A0A0D3AXH2 Tr-type G domain-containing protein, Brassica oleracea

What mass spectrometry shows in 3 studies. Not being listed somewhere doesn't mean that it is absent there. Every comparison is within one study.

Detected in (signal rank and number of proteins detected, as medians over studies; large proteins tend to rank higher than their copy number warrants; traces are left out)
- fermented cabbage (microbial community with Brassica oleracea)  no. 4 of 1000 (1 study)
- leaf  no. 82 of 5200 (1 study)

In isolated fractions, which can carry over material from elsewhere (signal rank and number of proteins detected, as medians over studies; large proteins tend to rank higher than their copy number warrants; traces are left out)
- apoplast, extracellular vesicles  no. 200 of 890 (1 study)